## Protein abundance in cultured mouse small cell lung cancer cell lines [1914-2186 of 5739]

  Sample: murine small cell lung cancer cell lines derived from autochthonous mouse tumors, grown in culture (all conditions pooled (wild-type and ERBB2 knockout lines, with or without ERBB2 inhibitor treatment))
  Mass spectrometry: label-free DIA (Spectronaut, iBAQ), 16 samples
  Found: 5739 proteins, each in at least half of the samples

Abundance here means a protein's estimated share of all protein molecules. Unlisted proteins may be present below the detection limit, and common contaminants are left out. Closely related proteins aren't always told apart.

Kinesin-like protein KIF22 (Kif22): 36 ppm; Diphthine methyl ester synthase (Dph5): 36 ppm; Oligoribonuclease, mitochondrial (Rexo2): 36 ppm; Calcium load-activated calcium channel (Tmco1): 36 ppm; Flavin reductase (NADPH) (Blvrb): 36 ppm; Exosome complex component RRP40 (Exosc3): 36 ppm; Pyrroline-5-carboxylate reductase 1, mitochondrial (Pycr1): 36 ppm; Protein misato homolog 1 (Msto1): 36 ppm; Sorting and assembly machinery component 50 homolog (Samm50): 36 ppm; Casein kinase I isoform delta (Csnk1d): 36 ppm; Aldehyde dehydrogenase family 3 member A2 (Aldh3a2): 36 ppm; Gem-associated protein 5 (Gemin5): 36 ppm; dCTP pyrophosphatase 1 (Dctpp1): 36 ppm; Actin-related protein 2/3 complex subunit 1A (Arpc1a): 36 ppm; Deoxycytidine kinase (Dck): 36 ppm; Sodium-coupled neutral amino acid symporter 2 (Slc38a2): 36 ppm; Pre-mRNA-splicing factor 38A (Prpf38a): 36 ppm.
Cytoskeleton-associated protein 5 (Ckap5): 36 ppm; Torsin-2A (Tor2a): 36 ppm; Ubiquitin-conjugating enzyme E2 S (Ube2s): 36 ppm; Echinoderm microtubule-associated protein-like 4 (Eml4): 36 ppm; Protein unc-119 homolog B (Unc119b): 36 ppm; CDP-diacylglycerol--inositol 3-phosphatidyltransferase (Cdipt): 35 ppm; Cytoplasmic FMR1-interacting protein 1 (Cyfip1): 35 ppm; Signal recognition particle 14 kDa protein (Srp14): 35 ppm; C-terminal-binding protein 1 (Ctbp1): 35 ppm; Serine/threonine-protein kinase OSR1 (Oxsr1): 35 ppm; E3 SUMO-protein ligase RanBP2 (Ranbp2): 35 ppm; Survival of motor neuron-related-splicing factor 30 (Smndc1): 35 ppm; PDZ domain-containing protein 11 (Pdzd11): 35 ppm; Prostaglandin reductase-3 (Ptgr3): 35 ppm; Mitochondrial pyruvate carrier 2 (Mpc2): 35 ppm; Guanine nucleotide-exchange factor SEC12 (Preb): 35 ppm; CD166 antigen (Alcam): 35 ppm.
SH3 and PX domain-containing protein 2B (Sh3pxd2b): 35 ppm; Golgi apparatus protein 1 (Glg1): 35 ppm; Toll-interacting protein (Tollip): 35 ppm; Zinc finger CCCH-type antiviral protein 1 (Zc3hav1): 35 ppm; Ras-related protein Rab-22A (Rab22a): 35 ppm; tRNA (guanine(26)-N(2))-dimethyltransferase (Trmt1): 35 ppm; Heterochromatin protein 1-binding protein 3 (Hp1bp3): 35 ppm; Proto-oncogene tyrosine-protein kinase Src (Src): 35 ppm; Protein AATF (Aatf): 34 ppm; Alpha-parvin (Parva): 34 ppm; Ubiquitin recognition factor in ER-associated degradation protein 1 (Ufd1): 34 ppm; Tripartite motif-containing protein 16 (Trim16): 34 ppm; Translocation protein SEC62 (Sec62): 34 ppm; Large ribosomal subunit protein uL3m (Mrpl3): 34 ppm; Zinc finger Ran-binding domain-containing protein 2 (Zranb2): 34 ppm; Lys-63-specific deubiquitinase BRCC36 (Brcc3): 34 ppm; Phosphomevalonate kinase (Pmvk): 34 ppm.
Transmembrane emp24 domain-containing protein 4 (Tmed4): 34 ppm; Zinc finger CCCH domain-containing protein 15 (Zc3h15): 34 ppm; Ubiquitin carboxyl-terminal hydrolase 10 (Usp10): 34 ppm; Peroxiredoxin-like 2A (Prxl2a): 34 ppm, found in 12 of 16; ATP-dependent RNA helicase DDX55 (Ddx55): 34 ppm; Very long-chain specific acyl-CoA dehydrogenase, mitochondrial (Acadvl): 34 ppm; Sodium/potassium-transporting ATPase subunit beta-3 (Atp1b3): 34 ppm; Phosphatidylinositol-binding clathrin assembly protein (Picalm): 34 ppm; Mitochondrial import inner membrane translocase subunit TIM50 (Timm50): 34 ppm; Phosphoacetylglucosamine mutase (Pgm3): 34 ppm; Kinesin light chain 1 (Klc1): 34 ppm; ADP-ribose pyrophosphatase, mitochondrial (Nudt9): 34 ppm; Bystin (Bysl): 34 ppm; Serine/threonine-protein phosphatase 2A 56 kDa regulatory subunit gamma isoform (Ppp2r5c): 34 ppm; Phospholipase A-2-activating protein (Plaa): 34 ppm; Cullin-2 (Cul2): 34 ppm; Hydroxyacylglutathione hydrolase, mitochondrial (Hagh): 34 ppm.
Branched-chain-amino-acid aminotransferase, mitochondrial (Bcat2): 34 ppm; THO complex subunit 3 (Thoc3): 34 ppm; B-cell CLL/lymphoma 7 protein family member A (Bcl7a): 34 ppm; D-dopachrome decarboxylase (Ddt): 34 ppm; Sister chromatid cohesion protein PDS5 homolog B (Pds5b): 34 ppm; Threonine--tRNA ligase 2, cytoplasmic (Tars3): 34 ppm; Uridine-cytidine kinase 2 (Uck2): 34 ppm; NADH dehydrogenase [ubiquinone] 1 alpha subcomplex subunit 11 (Ndufa11): 34 ppm; Afadin (Afdn): 34 ppm; Plasminogen receptor (KT) (Plgrkt): 34 ppm; Dynactin subunit 4 (Dctn4): 34 ppm; NADH dehydrogenase [ubiquinone] 1 beta subcomplex subunit 3 (Ndufb3): 34 ppm; Large ribosomal subunit protein uL4m (Mrpl4): 33 ppm; Calcium/calmodulin-dependent protein kinase type II subunit beta (Camk2b): 33 ppm; DCN1-like protein 1 (Dcun1d1): 33 ppm; Protein LTV1 homolog (Ltv1): 33 ppm; Luc7-like protein 3 (Luc7l3): 33 ppm.
Protein FAM32A (Fam32a): 33 ppm; Spermatid perinuclear RNA-binding protein (Strbp): 33 ppm; Putative protein-lysine deacylase ABHD14B (Abhd14b): 33 ppm; Prostate stem cell antigen (Psca): 33 ppm, found in 12 of 16; ADP-ribosylation factor-like protein 3 (Arl3): 33 ppm; Muskelin (Mkln1): 33 ppm; Glutamine synthetase (Glul): 33 ppm; YTH domain-containing protein 1 (Ythdc1): 33 ppm; Coiled-coil domain-containing protein 25 (Ccdc25): 33 ppm; Choline kinase alpha (Chka): 33 ppm; Ubiquitin-like protein 5 (Ubl5): 33 ppm; DNA mismatch repair protein Msh6 (Msh6): 33 ppm; Fibronectin (Fn1): 33 ppm; Large ribosomal subunit protein uL24m (Mrpl24): 33 ppm; V-type proton ATPase subunit d 1 (Atp6v0d1): 33 ppm; Pachytene checkpoint protein 2 homolog (Trip13): 33 ppm; Serine/threonine-protein phosphatase 6 regulatory subunit 3 (Ppp6r3): 33 ppm.
Ras-related protein Rap-2c (Rap2c): 33 ppm; E3 ubiquitin-protein ligase ARIH1 (Arih1): 33 ppm; 5-hydroxymethyl-dUMP N-hydrolase (Dnph1): 33 ppm; Glutathione synthetase (Gss): 33 ppm; Electrogenic aspartate/glutamate antiporter SLC25A13, mitochondrial (Slc25a13): 32 ppm; Double-strand-break repair protein rad21 homolog (Rad21): 32 ppm; Dual specificity mitogen-activated protein kinase kinase 4 (Map2k4): 32 ppm; RNA polymerase II subunit A C-terminal domain phosphatase SSU72 (Ssu72): 32 ppm; Syntenin-1 (Sdcbp): 32 ppm; RILP-like protein 1 (Rilpl1): 32 ppm; Neuroguidin (Ngdn): 32 ppm; Dehydrogenase/reductase SDR family member 1 (Dhrs1): 32 ppm; Protein mab-21-like 4 (Mab21l4): 32 ppm, found in 15 of 16; Ubiquitin-like domain-containing CTD phosphatase 1 (Ublcp1): 32 ppm; Electrogenic aspartate/glutamate antiporter SLC25A12, mitochondrial (Slc25a12): 32 ppm; Small ribosomal subunit protein uS14m (Mrps14): 32 ppm; Cullin-3 (Cul3): 32 ppm.
Vinexin (Sorbs3): 32 ppm; Golgin subfamily A member 2 (Golga2): 32 ppm; Protein FRG1 (Frg1): 32 ppm; Aladin (Aaas): 32 ppm; Zinc finger protein 593 (Znf593): 32 ppm; Opioid growth factor receptor (Ogfr): 32 ppm; Nucleolar complex protein 4 homolog (Noc4l): 32 ppm; Enhancer of mRNA-decapping protein 4 (Edc4): 32 ppm; Large ribosomal subunit protein mL39 (Mrpl39): 32 ppm; Interferon-stimulated gene 20 kDa protein (Isg20): 32 ppm; Microtubule-associated protein 1S (Map1s): 32 ppm; Protein PRRC2C (Prrc2c): 32 ppm; Calcium/calmodulin-dependent protein kinase type II subunit delta (Camk2d): 32 ppm; Bifunctional polynucleotide phosphatase/kinase (Pnkp): 32 ppm; Ribosome-binding protein 1 (Rrbp1): 32 ppm; DDB1- and CUL4-associated factor 13 (Dcaf13): 32 ppm; Lymphocyte-specific helicase (Hells): 32 ppm.
Dynein light chain Tctex-type 3 (Dynlt3): 32 ppm; Liprin-beta-1 (Ppfibp1): 31 ppm; Splicing factor 3B subunit 4 (Sf3b4): 31 ppm; Torsin-1A-interacting protein 2 (Tor1aip2): 31 ppm; Desmoglein-2 (Dsg2): 31 ppm, found in 12 of 16; Early endosome antigen 1 (Eea1): 31 ppm; PCNA-associated factor (Pclaf): 31 ppm; Serine/threonine-protein phosphatase 4 catalytic subunit (Ppp4c): 31 ppm; Protein HTATIP2 (Htatip2): 31 ppm, found in 14 of 16; Bifunctional arginine demethylase and lysyl-hydroxylase JMJD6 (Jmjd6): 31 ppm; Signal recognition particle 19 kDa protein (Srp19): 31 ppm; Histone H2B type 2-E (H2bc21): 31 ppm, found in 13 of 16; Acyl-coenzyme A thioesterase 2, mitochondrial (Acot2): 31 ppm; 5'-AMP-activated protein kinase subunit beta-1 (Prkab1): 31 ppm; Ubiquitin carboxyl-terminal hydrolase 39 (Usp39): 31 ppm; Ubiquitin-conjugating enzyme E2 A (Ube2a): 31 ppm; Tyrosine-protein phosphatase non-receptor type 1 (Ptpn1): 31 ppm.
GTPase Era, mitochondrial (Eral1): 31 ppm; Nuclear receptor-binding protein (Nrbp1): 31 ppm; Ubiquitin-associated and SH3 domain-containing protein B (Ubash3b): 31 ppm; Protein HEXIM1 (Hexim1): 31 ppm; Erlin-1 (Erlin1): 31 ppm; Cell division cycle and apoptosis regulator protein 1 (Ccar1): 31 ppm; Serine/threonine-protein kinase PRP4 homolog (Prp4k): 31 ppm; Nucleolysin TIAR (Tial1): 31 ppm; Probable ATP-dependent RNA helicase DDX27 (Ddx27): 31 ppm; Dehydrogenase/reductase SDR family member 7B (Dhrs7b): 31 ppm; Uracil phosphoribosyltransferase homolog (Uprt): 31 ppm; Neuroplastin (Nptn): 31 ppm; Myosin-11 (Myh11): 31 ppm; COX assembly mitochondrial protein homolog (Cmc1): 31 ppm; F-box-like/WD repeat-containing protein TBL1X (Tbl1x): 31 ppm; pre-rRNA 2'-O-ribose RNA methyltransferase FTSJ3 (Ftsj3): 31 ppm; Ribosomal RNA-processing protein 7 homolog A (Rrp7a): 31 ppm.
U4/U6.U5 small nuclear ribonucleoprotein 27 kDa protein (Snrnp27): 31 ppm; NudC domain-containing protein 1 (Nudcd1): 31 ppm; Large ribosomal subunit protein mL48 (Mrpl48): 31 ppm; Large ribosomal subunit protein mL50 (Mrpl50): 31 ppm; Cyclin-dependent kinase 4 inhibitor B (Cdkn2b): 31 ppm; ADP-ribosylation factor GTPase-activating protein 1 (Arfgap1): 31 ppm; Importin-4 (Ipo4): 31 ppm; B-cell receptor-associated protein 29 (Bcap29): 31 ppm; Deoxynucleotidyltransferase terminal-interacting protein 2 (Dnttip2): 31 ppm; GTPase-activating protein and VPS9 domain-containing protein 1 (Gapvd1): 31 ppm; CTTNBP2 N-terminal-like protein (Cttnbp2nl): 30 ppm; Phosphomannomutase 1 (Pmm1): 30 ppm; Inactive C-alpha-formylglycine-generating enzyme 2 (Sumf2): 30 ppm; THO complex subunit 6 homolog (Thoc6): 30 ppm; Integrin alpha-V (Itgav): 30 ppm; U3 small nucleolar ribonucleoprotein protein IMP3 (Imp3): 30 ppm; Disks large homolog 1 (Dlg1): 30 ppm.
Secretory carrier-associated membrane protein 1 (Scamp1): 30 ppm; U4/U6 small nuclear ribonucleoprotein Prp3 (Prpf3): 30 ppm; Nuclear pore complex protein Nup133 (Nup133): 30 ppm; Mitotic-spindle organizing protein 1 (Mzt1): 30 ppm, found in 15 of 16; Tyrosine-protein kinase Yes (Yes1): 30 ppm; RNA-binding motif, single-stranded-interacting protein 1 (Rbms1): 30 ppm; Retinol dehydrogenase 10 (Rdh10): 30 ppm; U2 small nuclear ribonucleoprotein B'' (Snrpb2): 30 ppm; Transducin beta-like protein 2 (Tbl2): 30 ppm; Interferon regulatory factor 2-binding protein 2 (Irf2bp2): 30 ppm; Histone deacetylase complex subunit SAP30 (Sap30): 30 ppm; Kinesin-like protein KIF11 (Kif11): 30 ppm; Derlin-1 (Derl1): 30 ppm; Ubiquilin-4 (Ubqln4): 30 ppm; tRNA (guanine-N(7)-)-methyltransferase non-catalytic subunit WDR4 (Wdr4): 30 ppm; Trafficking protein particle complex subunit 5 (Trappc5): 30 ppm; Extended synaptotagmin-2 (Esyt2): 30 ppm.
Golgi SNAP receptor complex member 1 (Gosr1): 30 ppm; Dolichol-phosphate mannosyltransferase subunit 3 (Dpm3): 30 ppm; Large ribosomal subunit protein uL14m (Mrpl14): 30 ppm; Cytohesin-2 (Cyth2): 30 ppm; Volume-regulated anion channel subunit LRRC8C (Lrrc8c): 30 ppm; Serine/threonine-protein kinase MRCK beta (Cdc42bpb): 30 ppm; Arginine and glutamate-rich protein 1 (Arglu1): 30 ppm, found in 15 of 16; Protein PRRC2A (Prrc2a): 30 ppm; TBC1 domain family member 15 (Tbc1d15): 30 ppm; Neudesin (Nenf): 30 ppm; Isoamyl acetate-hydrolyzing esterase 1 homolog (Iah1): 30 ppm; Motile sperm domain-containing protein 2 (Mospd2): 30 ppm; Serine/threonine-protein kinase Nek7 (Nek7): 30 ppm; Rab11 family-interacting protein 5 (Rab11fip5): 30 ppm; SH2 domain-containing protein 4A (Sh2d4a): 30 ppm, found in 12 of 16; Dimethyladenosine transferase (Dimt1): 30 ppm; Cytospin-B (Specc1): 29 ppm.
U3 small nucleolar RNA-associated protein 15 homolog (Utp15): 29 ppm; Ectonucleoside triphosphate diphosphohydrolase 1 (Entpd1): 29 ppm, found in 12 of 16; SWI/SNF-related matrix-associated actin-dependent regulator of chromatin subfamily A member 4 (Smarca4): 29 ppm; Na(+)/H(+) exchange regulatory cofactor NHE-RF2 (Nherf2): 29 ppm; DnaJ homolog subfamily A member 3, mitochondrial (Dnaja3): 29 ppm; Adenylosuccinate synthetase isozyme 1 (Adss1): 29 ppm; G-rich sequence factor 1 (Grsf1): 29 ppm; BAR/IMD domain-containing adapter protein 2-like 1 (Baiap2l1): 29 ppm; WASH complex subunit 1 (Washc1): 29 ppm; S-adenosylhomocysteine hydrolase-like protein 1 (Ahcyl1): 29 ppm; Protein phosphatase methylesterase 1 (Ppme1): 29 ppm; Vacuolar protein sorting-associated protein 28 homolog (Vps28): 29 ppm; Acyl-coenzyme A thioesterase 8 (Acot8): 29 ppm; Rab9 effector protein with kelch motifs (Rabepk): 29 ppm; AP-3 complex subunit mu-1 (Ap3m1): 29 ppm; Secretory carrier-associated membrane protein 2 (Scamp2): 29 ppm; 3-beta-hydroxysteroid-Delta(8),Delta(7)-isomerase (Ebp): 29 ppm.
GDP-fucose protein O-fucosyltransferase 1 (Pofut1): 29 ppm; Mitogen-activated protein kinase 14 (Mapk14): 29 ppm; Nucleoporin p58/p45 (Nup58): 29 ppm; CCN family member 2 (Ccn2): 29 ppm; M-phase phosphoprotein 6 (Mphosph6): 29 ppm; Probable glutathione peroxidase 8 (Gpx8): 29 ppm; Mini-chromosome maintenance complex-binding protein (Mcmbp): 29 ppm; E3 ubiquitin-protein ligase UHRF1 (Uhrf1): 29 ppm; N-acetylgalactosamine kinase (Galk2): 29 ppm; Phosphatidylglycerophosphatase and protein-tyrosine phosphatase 1 (Ptpmt1): 29 ppm; NADH dehydrogenase [ubiquinone] 1 beta subcomplex subunit 8, mitochondrial (Ndufb8): 29 ppm; PRKR-interacting protein 1 (Prkrip1): 29 ppm; Secretory carrier-associated membrane protein 3 (Scamp3): 29 ppm; ESF1 homolog (Esf1): 29 ppm; Nucleolar complex protein 2 homolog (Noc2l): 29 ppm; Unconventional myosin-XVIIIa (Myo18a): 29 ppm; Haloacid dehalogenase-like hydrolase domain-containing protein 2 (Hdhd2): 28 ppm.
Pyroglutamyl-peptidase 1 (Pgpep1): 28 ppm; ATP-dependent DNA/RNA helicase DHX36 (Dhx36): 28 ppm; Ribosome production factor 1 (Rpf1): 28 ppm; Small ribosomal subunit protein bS6m (Mrps6): 28 ppm; Cytochrome b-245 chaperone 1 (Cybc1): 28 ppm; Protein Niban 1 (Niban1): 28 ppm; Nucleobindin-2 (Nucb2): 28 ppm; Protein arginine N-methyltransferase 3 (Prmt3): 28 ppm; V-type proton ATPase subunit D (Atp6v1d): 28 ppm; Pyridoxal-dependent decarboxylase domain-containing protein 1 (Pdxdc1): 28 ppm; Cytosolic Fe-S cluster assembly factor NUBP2 (Nubp2): 28 ppm; SRSF protein kinase 1 (Srpk1): 28 ppm; Mannosyl-oligosaccharide glucosidase (Mogs): 28 ppm; Low-density lipoprotein receptor (Ldlr): 28 ppm; Unconventional myosin-Ie (Myo1e): 28 ppm; ATP-binding cassette sub-family D member 3 (Abcd3): 28 ppm; Tax1-binding protein 3 (Tax1bp3): 28 ppm.
WD repeat-containing protein 3 (Wdr3): 28 ppm.